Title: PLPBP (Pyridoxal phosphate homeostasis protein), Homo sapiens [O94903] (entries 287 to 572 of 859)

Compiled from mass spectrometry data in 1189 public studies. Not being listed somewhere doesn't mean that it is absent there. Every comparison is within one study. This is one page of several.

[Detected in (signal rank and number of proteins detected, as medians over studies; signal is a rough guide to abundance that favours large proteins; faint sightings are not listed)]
- BEAS-2B cells; rank 1500 of 5100 (2 studies, 600 to 2500)
- bile; rank 980 of 2000 (2 studies, 840 to 1100)
- JHOC-5 cells; rank 1800 of 6900 (2 studies, 1200 to 2400)
- HFFF2 cells (Homo sapiens with Human betaherpesvirus 5); rank 1800 of 6800 (1 study)
- HPB-ALL cells; rank 1200 of 3200 (1 study)
- LPS141 cells; rank 1800 of 6600 (1 study)
- AsPC-1 cells; rank 1400 of 4000 (3 studies, 1300 to 1800)
- Huh7 cells; rank 1900 of 7200 (11 studies, middle half 1200 to 2600)
- glioblastoma stem cells; rank 1300 of 3400 (1 study)
- GP2d cells; rank 1700 of 6200 (1 study)
- dermal lymphatic endothelial cells; rank 1500 of 4600 (1 study)
- synovial fibroblasts; rank 1400 of 4100 (2 studies, 1200 to 1600)
- olfactory neuroepithelial cells; rank 1200 of 2900 (1 study)
- HFFF2 cells; rank 1800 of 6700 (1 study)
- circulating osteoprogenitor cells; rank 1200 of 2900 (1 study)
- epidermis; rank 1100 of 2600 (1 study)
- HepAD38 cells; rank 1500 of 4400 (1 study)
- Huh7 cells (Homo sapiens with Zika virus); rank 940 of 1800 (1 study)
- LOUCY cells; rank 1300 of 3600 (1 study)
- Hs 766T cells; rank 1200 of 2700 (1 study)
- liver spheroids; rank 1700 of 5900 (1 study)
- Hep3B2.1-7 cells; rank 1800 of 6600 (1 study)
- cerebellum; rank 1300 of 3500 (4 studies, 1200 to 1600)
- hTERT RPE-1 cells; rank 1900 of 7100 (3 studies, 1400 to 3200)
- interventricular septum; rank 1600 of 5400 (1 study)
- umbilical cord blood; rank 1000 of 2200 (1 study)
- BE(2)-C cells; rank 1700 of 5400 (2 studies, 990 to 2300)
- PEER cells; rank 1300 of 3400 (1 study)
- occipital cortex; rank 1400 of 3800 (1 study)
- PLB-985 cells; rank 1700 of 5900 (1 study)
- heart; rank 1200 of 2800 (5 studies, 830 to 1800)
- MNT-1 cells; rank 1700 of 5800 (2 studies, 1300 to 2100)
- ovarian tumor; rank 1900 of 7300 (3 studies, 1900 to 2100)
- cancer-associated fibroblasts; rank 1800 of 6700 (2 studies, 1800 to 1900)
- SW620 cells; rank 1600 of 5000 (6 studies, 1100 to 2200)
- A549-hACE2 cells (Homo sapiens with Severe acute respiratory syndrome coronavirus 2); rank 1900 of 6700 (1 study)
- cardiac organoids; rank 1600 of 5200 (2 studies, 1500 to 1800)
- OE19 cells; rank 1300 of 3200 (1 study)
- air-liquid interface bronchial epithelial cultures (Homo sapiens with Rhinovirus C); rank 990 of 1900 (1 study)
- U2OS cells; rank 1600 of 5000 (19 studies, middle half 1200 to 2000)
- iPSC-derived astrocytes (Homo sapiens with JC polyomavirus); rank 2000 of 7600 (1 study)
- blood platelets; rank 1300 of 3200 (3 studies, 1200 to 1400)
- appendix; rank 1000 of 2000 (1 study)
- skull; rank 1500 of 4200 (2 studies, 1400 to 1600)
- CD8+ T cells; rank 1200 of 2600 (3 studies, 1100 to 1500)
- dermal microvascular endothelial cells; rank 1900 of 6700 (2 studies, 1700 to 2000)
- A549-hACE2 cells; rank 1900 of 6700 (1 study)
- Huh1 cells; rank 1800 of 5900 (2 studies, 1600 to 1900)
- skeletal muscle; rank 1100 of 2300 (12 studies, middle half 890 to 1400)
- differentiated neural progenitor cells; rank 1800 of 5900 (1 study)
- HFFF-TERT fibroblasts; rank 1900 of 6900 (2 studies, 1100 to 2700)
- NBL-S cells; rank 1400 of 3900 (1 study)
- macrophages; rank 1400 of 3600 (2 studies, 1000 to 1800)
- mitral valve; rank 1300 of 3000 (1 study)
- kidney organoids; rank 1400 of 3800 (2 studies, 1200 to 1700)
- MO3.13 cells; rank 1000 of 2000 (3 studies, 800 to 1500)
- A549 cells; rank 1800 of 6200 (29 studies, middle half 1300 to 2300)
- HepaRG cells; rank 1100 of 2200 (3 studies)
- HMC3 cells; rank 2100 of 8100 (2 studies, 1200 to 3000)
- lymphoblastoid cells; rank 1400 of 3600 (2 studies, 1300 to 1500)
- iPSC-derived myoblasts; rank 1800 of 5700 (1 study)
- T24 cells; rank 1600 of 4400 (4 studies, 1100 to 3600)
- occipital artery; rank 1500 of 4200 (1 study)
- tear fluid; rank 1300 of 3000 (5 studies, 1100 to 1600)
- skeletal muscle fibers; rank 1200 of 2400 (4 studies, 960 to 1200)
- colorectal tumor; rank 1700 of 5100 (4 studies, 1500 to 2600)
- C3A cells; rank 1400 of 3400 (1 study)
- Burkitt lymphoma tumor; rank 1600 of 4900 (1 study)
- type 2 skeletal muscle fibers; rank 1000 of 1900 (1 study)
- THP-1 cells (Homo sapiens with Mycobacterium marinum); rank 1300 of 3100 (1 study)
- vertebra; rank 1800 of 5700 (1 study)
- MCF10A cells; rank 1800 of 6000 (8 studies, middle half 1600 to 2300)
- brainstem organoids; rank 1300 of 3000 (1 study)
- bronchoalveolar lavage fluid; rank 1000 of 1800 (1 study)
- EA.hy926 cells; rank 2100 of 7900 (2 studies, 960 to 3300)
- nasal epithelium ALI culture (Homo sapiens with Severe acute respiratory syndrome coronavirus 2); rank 1600 of 4300 (1 study)
- SK-MEL-28 cells; rank 2500 of 11000 (1 study)
- induced pluripotent stem cells; rank 2100 of 7700 (14 studies, middle half 1700 to 2800)
- SCC61 cells; rank 1400 of 3300 (1 study)
- iPSC-derived neural cells; rank 2200 of 8300 (1 study)
- monocytes; rank 1300 of 2900 (4 studies, 1200 to 1500)
- fibroblasts (Homo sapiens with Murine respirovirus); rank 2100 of 7300 (1 study)
- U251 cells; rank 1800 of 5400 (3 studies, 1800 to 2400)
- HFFF-TERT fibroblasts (Homo sapiens with Vaccinia virus); rank 2000 of 6900 (2 studies, 1200 to 2800)
- lung tumor; rank 1700 of 4700 (5 studies, 1100 to 2300)
- HCT116 cells; rank 1800 of 5300 (33 studies, middle half 1400 to 2100)
- activated CD4+ T cells; rank 1400 of 3400 (1 study)
- LM2 cells; rank 2100 of 7400 (1 study)
- melanoma tumor; rank 1300 of 2700 (1 study)
- nasal mucosa; rank 1500 of 4000 (1 study)
- Ewing sarcoma cells; rank 2100 of 7300 (1 study)
- pericytes; rank 2000 of 6500 (1 study)
- adrenal gland; rank 2000 of 6900 (2 studies, 1600 to 2500)
- SK-MEL-2 cells; rank 2000 of 6600 (1 study)
- BLM cells; rank 2100 of 7700 (1 study)
- breast tumor; rank 1600 of 4100 (7 studies, 640 to 2600)
- SW480 and SW620 cells; rank 1500 of 3700 (1 study)
- iPSC-derived neurons; rank 2000 of 6800 (6 studies, 1500 to 4100)
- THP-1 macrophages (Homo sapiens with Vaccinia virus); rank 2100 of 7200 (1 study)
- A673 cells; rank 1900 of 5900 (2 studies, 1600 to 2200)
- MRC-5 cells; rank 1700 of 4700 (2 studies, 1300 to 2100)
- HSB-2 cells; rank 1400 of 3300 (1 study)
- BJ fibroblasts; rank 1200 of 2500 (1 study)
- skin tumor; rank 2000 of 6500 (1 study)
- carotid artery; rank 1100 of 2200 (1 study)
- iPSC-derived cortical neurons; rank 1800 of 5500 (2 studies, 1500 to 2200)
- SiHa cells (Homo sapiens with Human papillomavirus type 16); rank 1500 of 3900 (1 study)
- glioma stem cells; rank 2300 of 8500 (2 studies, 1800 to 2800)
- Caco-2 cells; rank 1700 of 4900 (6 studies, 1100 to 2800)
- LUHMES cells; rank 1700 of 4700 (2 studies, 1500 to 1900)
- THP-1 cells (Homo sapiens with Semliki Forest virus); rank 1700 of 4900 (1 study)
- ChiPS4 cells; rank 1500 of 3900 (1 study)
- HPAF-II cells; rank 1300 of 2700 (3 studies, 620 to 1600)
- mesenchymal stem cells; rank 2000 of 6300 (3 studies, 1900 to 2700)
- A1847 cells; rank 1700 of 4400 (1 study)
- adrenal medulla; rank 1200 of 2400 (1 study)
- pancreatic cancer cells; rank 2000 of 6300 (3 studies, 1100 to 2400)
- BJ-5ta cells; rank 2000 of 6400 (1 study)
- 451Lu cells; rank 1600 of 4000 (1 study)
- hepatic progenitor cells; rank 1500 of 3400 (1 study)
- HK-2 cells; rank 1700 of 4600 (2 studies, 860 to 2600)
- C-28/I2 cells; rank 1600 of 3800 (1 study)
- KM12 cells; rank 1900 of 5500 (2 studies, 1600 to 2200)
- A549 cells (Homo sapiens with Simian adenovirus Y25 with Severe acute respiratory syndrome coronavirus 2); rank 2000 of 6400 (1 study)
- esophagus; rank 1900 of 5900 (2 studies, 1700 to 2200)
- trophoblast stem cells; rank 1800 of 5200 (2 studies, 1500 to 2200)
- nasal epithelium ALI culture; rank 1700 of 4300 (1 study)
- SNU-387 cells; rank 2000 of 6300 (2 studies, 1500 to 2600)
- NCI-H660 cells; rank 2500 of 9500 (1 study)
- myocardium; rank 1400 of 2800 (1 study)
- iPSC-derived podocytes; rank 1500 of 3400 (1 study)
- peripheral blood leukemia cells; rank 1900 of 5600 (3 studies, 1800 to 2300)
- patient-derived glioblastoma cells; rank 1600 of 4100 (1 study)
- enteroids; rank 2000 of 6300 (1 study)
- SK-N-BE(2) cells (Homo sapiens with Human alphaherpesvirus 3); rank 1900 of 5600 (1 study)
- SU-DIPGXIII cells; rank 1300 of 2600 (1 study)
- Panc 10.05 cells; rank 1900 of 5500 (1 study)
- SK-N-BE(2)-C cells; rank 1800 of 4700 (1 study)
- ileum; rank 1500 of 3500 (1 study)
- CD34+ bone marrow cells; rank 1700 of 4100 (1 study)
- placenta barrier model; rank 2200 of 7000 (1 study)
- A375R cells; rank 1900 of 5600 (1 study)
- GSC456 glioblastoma stem cells; rank 2200 of 7000 (1 study)
- T47D cells; rank 1800 of 4800 (7 studies, 1200 to 2100)
- pancreatic duct-like organoids; rank 1700 of 4200 (1 study)
- liver sinusoidal endothelial cells; rank 2200 of 6800 (1 study)
- 2-cell embryo; rank 2000 of 6100 (1 study)
- BT-549 cells; rank 2000 of 5900 (4 studies, 1300 to 2600)
- OVSAHO cells; rank 1800 of 5000 (1 study)
- cortical organoids; rank 1800 of 4900 (4 studies, 1100 to 3200)
- H441 cells; rank 2300 of 7700 (2 studies, 2200 to 2400)
- OKF6/TERT1 cells; rank 1700 of 4100 (1 study)
- NCH82 cells; rank 1300 of 2600 (1 study)
- prostate cancer cells; rank 2400 of 8400 (2 studies, 2300 to 2500)
- MOLT-16 cells; rank 1500 of 3400 (1 study)
- SW48 cells; rank 1500 of 3400 (1 study)
- mesangial cells; rank 2200 of 6800 (1 study)
- lymph node perfusate; rank 1000 of 1500 (1 study)
- NCI-H2030 cells; rank 2000 of 5600 (2 studies, 1900 to 2100)
- hematopoietic stem cells; rank 1600 of 3500 (1 study)
- OCI cells; rank 1400 of 2900 (1 study)
- dermal fibroblasts; rank 2000 of 5700 (8 studies, middle half 1500 to 2400)
- HCT-15 cells; rank 2000 of 5900 (2 studies, 360 to 3700)
- synovial membrane; rank 2200 of 7000 (1 study)
- HEK293T cells; rank 2000 of 5500 (39 studies, middle half 1400 to 2300)
- keratinocytes; rank 1700 of 4100 (6 studies, 1100 to 2600)
- platelets; rank 1600 of 3500 (3 studies, 1100 to 2000)
- foreskin fibroblasts; rank 1900 of 4900 (2 studies, 1600 to 2100)
- type 1 skeletal muscle fibers; rank 1200 of 1900 (1 study)
- iPSC-derived cardiac cells; rank 2200 of 6800 (1 study)
- JeKo-1 cells; rank 2000 of 5500 (1 study)
- prostate cancer organoids; rank 2300 of 7100 (1 study)
- B cells; rank 1400 of 2900 (3 studies, 1100 to 3100)
- HEK293 cells; rank 2200 of 6500 (40 studies, middle half 1800 to 2800)
- naive B cells; rank 1200 of 1800 (1 study)
- bronchial epithelial cells; rank 1800 of 4600 (2 studies, 1500 to 2200)
- HFF-1 cells; rank 1900 of 4700 (4 studies, 1600 to 2400)
- hepatocyte spheroids; rank 1500 of 3200 (3 studies, 990 to 1700)
- OECM-1 cells; rank 2200 of 6700 (1 study)
- ventricular zone; rank 1400 of 2600 (1 study)
- iPSC-derived neuronal cells; rank 2400 of 7600 (1 study)
- femoral artery; rank 1700 of 3600 (1 study)
- OMM2.5 cells; rank 1600 of 3400 (1 study)
- colon goblet cells; rank 2300 of 6800 (1 study)
- cholangiocytes; rank 2400 of 7500 (1 study)
- temporal artery; rank 1800 of 4200 (1 study)
- JSQ-3 cells; rank 1600 of 3300 (1 study)
- MRC-5 cells (Homo sapiens with Simian adenovirus Y25 with Severe acute respiratory syndrome coronavirus 2); rank 2100 of 5900 (1 study)
- diffuse intrinsic pontine glioma cells; rank 1400 of 2600 (1 study)
- A431/CCKBR cells; rank 1600 of 3500 (1 study)
- A549-ACE2 cells (Homo sapiens with Severe acute respiratory syndrome coronavirus 2); rank 2100 of 5700 (3 studies, 2000 to 2400)
- fibroblasts; rank 2300 of 6800 (5 studies, 1900 to 3500)
- Huh7 cells (Homo sapiens with SARS coronavirus); rank 2200 of 6500 (1 study)
- SK-MEL-147 cells; rank 2500 of 8000 (1 study)
- medulla oblongata; rank 1500 of 2900 (1 study)
- monocytes (Homo sapiens with Zika virus); rank 1500 of 2800 (1 study)
- skin fibroblasts; rank 1800 of 4400 (7 studies, 770 to 2400)
- HT-1080 cells; rank 2000 of 5000 (5 studies, 930 to 2200)
- UMRC-2 cells; rank 1400 of 2400 (1 study)
- HT-29 cells; rank 2500 of 8300 (4 studies, 1900 to 3400)
- honeycomb cyst airway; rank 1700 of 3500 (1 study)
- lymph node; rank 1200 of 2000 (1 study)
- thrombus; rank 1300 of 2300 (1 study)
- NALM-6 cells; rank 2500 of 8100 (1 study)
- RCC4 cells; rank 2200 of 6300 (1 study)
- colon mucosa; rank 1700 of 3700 (4 studies, 1500 to 1800)
- A549-ACE2 cells; rank 2100 of 5700 (3 studies, 2100 to 2700)
- 92-1 cells; rank 1500 of 2900 (1 study)
- KYSE-270 cells; rank 2500 of 8300 (1 study)
- iPSC-derived astrocytes; rank 2300 of 6800 (4 studies, 1300 to 3700)
- MUTZ-3 cells; rank 1800 of 4200 (1 study)
- ovarian carcinoma; rank 1900 of 4400 (1 study)
- AC16 cells; rank 2300 of 6500 (2 studies, 2100 to 2400)
- pluripotent stem cells; rank 2100 of 5600 (1 study)
- carotid atherosclerotic plaque; rank 1900 of 4400 (1 study)
- muscle-tendon tissue; rank 1500 of 3000 (1 study)
- giant cell tumor of bone cells; rank 2400 of 7000 (1 study)
- OVCAR-3 cells; rank 2600 of 8700 (2 studies, 1700 to 3500)
- BT-474 cells; rank 2200 of 5800 (4 studies, 1400 to 2900)
- K029A cells; rank 2300 of 6600 (1 study)
- myotubes; rank 1700 of 3500 (2 studies, 1400 to 1900)
- HCC1937 cells; rank 1800 of 4100 (1 study)
- MCF7 and T47D cells; rank 2400 of 7400 (1 study)
- MD55A3 cells; rank 2500 of 7700 (1 study)
- A549 cells (Homo sapiens with Influenza B virus); rank 2100 of 5300 (1 study)
- urinary bladder; rank 1900 of 4600 (1 study)
- anus; rank 1400 of 2600 (1 study)
- HPAC cells; rank 1900 of 4300 (2 studies, 1600 to 2100)
- HaCaT cells (Homo sapiens with Human alphaherpesvirus 1); rank 2200 of 5800 (1 study)
- SUP-T1 cells; rank 1500 of 2700 (2 studies, 1400 to 1600)
- skin; rank 2000 of 5000 (4 studies, 1600 to 2600)
- Caco-2 cells (Homo sapiens with Severe acute respiratory syndrome coronavirus 2); rank 2000 of 5100 (4 studies, 1100 to 2300)
- cardiac fibroblasts; rank 1600 of 3200 (2 studies, 1600 to 1700)
- pelvis; rank 2100 of 5400 (1 study)
- BxPC-3 cells; rank 1700 of 3400 (2 studies, 1600 to 1700)
- low-density neutrophils; rank 1600 of 3200 (1 study)
- olfactory bulb; rank 1600 of 3000 (2 studies, 980 to 2200)
- HFF-1 cells (Homo sapiens with Human betaherpesvirus 5); rank 2100 of 5100 (1 study)
- hepatocyte-like cells; rank 1700 of 3300 (1 study)
- 1BR3-hTERT cells; rank 2500 of 7400 (1 study)
- thyroid; rank 1300 of 2000 (2 studies, 1100 to 1500)
- MDA-MB-468 cells; rank 2200 of 5600 (5 studies, 1800 to 2500)
- HCA2 fibroblasts; rank 1300 of 2000 (1 study)
- A549-ACE2 cells (Homo sapiens with Severe acute respiratory syndrome-related coronavirus); rank 2200 of 5700 (1 study)
- bronchial epithelial cells (Homo sapiens with Severe acute respiratory syndrome-related coronavirus); rank 2100 of 5400 (1 study)
- bone marrow mesenchymal stromal cells; rank 2000 of 4800 (2 studies, 1600 to 2400)
- bronchial epithelial cells (Homo sapiens with Severe acute respiratory syndrome coronavirus 2); rank 2100 of 5400 (1 study)
- mural thrombus; rank 1200 of 1700 (1 study)
- LGG275 astrocytoma cells; rank 2100 of 5300 (1 study)
- BT40 cells; rank 2000 of 4600 (1 study)
- ARPE-19 cells; rank 2400 of 6600 (2 studies, 1500 to 3300)
- cytotrophoblast progenitor cells; rank 1600 of 2900 (1 study)
- skin mast cells; rank 1600 of 2900 (1 study)
- meninges; rank 1500 of 2800 (2 studies, 1200 to 1900)
- MDA-MB-415 cells; rank 1900 of 4000 (1 study)
- colon submucosa/wall; rank 1600 of 3000 (1 study)
- KMS-34 cells; rank 2000 of 4700 (1 study)
- RPMI-8226 cells; rank 2300 of 6200 (2 studies, 1700 to 2900)
- GAMG cells; rank 2500 of 7000 (2 studies, 2000 to 3000)
- myoblasts; rank 1700 of 3400 (1 study)
- 293T cells (Homo sapiens with Severe acute respiratory syndrome coronavirus 2); rank 2600 of 7600 (1 study)
- spleen; rank 1700 of 3200 (1 study)
- internal thoracic artery endothelial cells; rank 1600 of 3000 (1 study)
- kidney tubular epithelial cells; rank 2900 of 9200 (1 study)
- dental pulp stem cells; rank 2000 of 4400 (1 study)
- K562 cells; rank 2300 of 6100 (21 studies, middle half 2000 to 2600)
- Huh7 cells (Homo sapiens with MERS coronavirus); rank 2500 of 6900 (1 study)
- DLD-1 cells; rank 1900 of 4200 (8 studies, middle half 1800 to 2300)
- SUIT-2 cells; rank 1400 of 2300 (2 studies, 1300 to 1500)
- bone marrow mesenchymal progenitor cells; rank 1800 of 3500 (1 study)
- intestinal epithelial cell monolayers; rank 2200 of 5500 (1 study)
- NCI-H1975 cells; rank 2200 of 5500 (2 studies, 2000 to 2400)
- right ventricle myocardium; rank 1500 of 2600 (1 study)
- bone marrow stromal stem cells; rank 1800 of 3700 (1 study)
- RH36 cells; rank 2000 of 4300 (1 study)
- N/TERT keratinocytes; rank 2100 of 4700 (1 study)
- EGI-1 cells; rank 2300 of 5800 (1 study)
- H226 cells; rank 1700 of 3100 (1 study)
- MCF-7 cells; rank 2400 of 6100 (22 studies, middle half 1900 to 2600)
- mammary epithelial and breast cancer cell lines; rank 2000 of 4300 (1 study)
- 143B cells; rank 2100 of 4500 (1 study)
- MEL202 R625G-DEG cells; rank 2700 of 7900 (1 study)
- tumor pericytes; rank 2300 of 5600 (1 study)
- RPTEC/TERT1 cells; rank 1800 of 3300 (2 studies, 1700 to 1900)
- glioblastoma tumor; rank 1700 of 3100 (1 study)
- embryonic stem cells; rank 2600 of 7200 (5 studies, 1700 to 4400)